== FER Tyrosine-protein kinase, Drosophila melanogaster [A0A0B4KFK7] ==

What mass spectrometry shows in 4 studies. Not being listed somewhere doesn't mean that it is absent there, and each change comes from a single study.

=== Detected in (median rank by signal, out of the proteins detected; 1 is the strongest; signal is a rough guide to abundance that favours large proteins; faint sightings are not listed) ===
  prepupa: no. 3500 of 6900 (1 study)

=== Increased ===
  indirect flight muscles of adult Drosophila melanogaster; salm knockdown vs wild type: 2.9× (n=2)

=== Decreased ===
  dissected guts of adult male Drosophila melanogaster; P. entomophila infection (16 h) vs uninfected: 1.6× (n=5)

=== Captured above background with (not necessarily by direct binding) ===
  anti-HA pull-downs from body-wall carcass of third-instar Drosophila melanogaster larvae expressing the transgene in muscle (Mef2-GAL4); HA-LUBEL 1-872 pull-down vs LacZ control: 22× (n=2)

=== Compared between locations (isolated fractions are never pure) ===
  Drosophila melanogaster; jump muscle vs flight muscle: 3.2× higher (n=2)